# ZFAT Zinc finger protein ZFAT in Homo sapiens

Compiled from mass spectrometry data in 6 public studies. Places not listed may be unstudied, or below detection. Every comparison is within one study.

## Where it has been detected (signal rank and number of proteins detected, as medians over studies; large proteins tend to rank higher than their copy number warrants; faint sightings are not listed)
- mesenchymal stem cells [rank 5000 of 7500 (1 study)]
- D283 Med cells [rank 6600 of 9600 (1 study)]

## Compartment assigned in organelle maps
- high-density nucleosol, including ribosome [HCC827 cells, MCF7 cells, NCI-H322 cells, U251 cells]
- nucleus [NCI-H1568 cells, NCI-H1975 cells, NCI-H2009 cells, NCI-H727 cells]

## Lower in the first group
- EBV infection (7 days) vs uninfected [primary B cells isolated from human peripheral blood and cultured]: 1.9-fold (n=3)
- narciclasine (24 h) vs DMSO [human HMC3 microglial cells]: 4.6-fold (n=3)